**Bos taurus TIMM9 Mitochondrial import inner membrane translocase subunit Tim9 [Q2KIV2]**

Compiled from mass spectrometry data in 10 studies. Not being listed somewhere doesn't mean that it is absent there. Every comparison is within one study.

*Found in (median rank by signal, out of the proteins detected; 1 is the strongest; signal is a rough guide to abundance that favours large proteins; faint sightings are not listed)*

- cerebral cortex: #670 of 1200 (1 study)
- testis: #1700 of 4400 (1 study)
- anterior pituitary: #1700 of 3800 (1 study)
- blastocyst: #1600 of 2300 (1 study)
- rumen epithelium: #2100 of 3000 (1 study)
- arcuate nucleus: #2700 of 4300 (1 study)
- kidney: #3300 of 5200 (1 study)

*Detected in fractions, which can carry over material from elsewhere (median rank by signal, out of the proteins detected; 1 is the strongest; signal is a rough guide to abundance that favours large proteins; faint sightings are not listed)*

- heart, mitochondria: #380 of 3500 (1 study)

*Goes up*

- estrous cycle day 8-12 vs day 5-7, in corpus luteum of German Fleckvieh dairy cows: 1.7× (n=8)
- conventional differentiation medium vs undifferentiated myoblasts in myoblast medium, in primary bovine myoblast lines derived from skeletal muscle and expanded in culture: 1.7× (n=2)